== Dissolved metabolites captured by PPL solid-phase extraction from Station ALOHA seawater at 15 m (HILIC, positive ion mode) ==

Seawater from 15 m at Station ALOHA, an oligotrophic open-ocean site in the North Pacific Subtropical Gyre, was passed through a 0.2 µm filter and frozen. The filtrate was acidified and extracted on a PPL cartridge. PPL is a styrene-divinylbenzene polymer sorbent widely used to concentrate dissolved organic matter, and it retains relatively nonpolar and aromatic compounds better than small, highly polar ones. The extract was analysed by hydrophilic interaction chromatography with mass spectrometry against a panel of known compounds.

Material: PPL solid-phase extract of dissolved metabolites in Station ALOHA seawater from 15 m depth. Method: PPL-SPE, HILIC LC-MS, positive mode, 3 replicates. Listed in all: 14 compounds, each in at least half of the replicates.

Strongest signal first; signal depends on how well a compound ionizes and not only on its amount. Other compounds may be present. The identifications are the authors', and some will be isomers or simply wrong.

Isoleucine
Leucine
Homarine
Trimethylamine N-oxide
Hypoxanthine
Tyrosine
Adenine
Guanine
6-Methyladenine
N-Acetylmuramic acid
Adenosine
Dimethylsulfoniopropionate
Glutamylphenylalanine
Cytidine

Leucine and isoleucine lead the list, followed by the compatible solutes homarine and trimethylamine N-oxide and the purine bases hypoxanthine and adenine. Because compounds ionize with very different efficiencies, their order by signal is not a ranking of concentration. PPL captures small polar metabolites poorly, so many compounds abundant in seawater may be under-represented.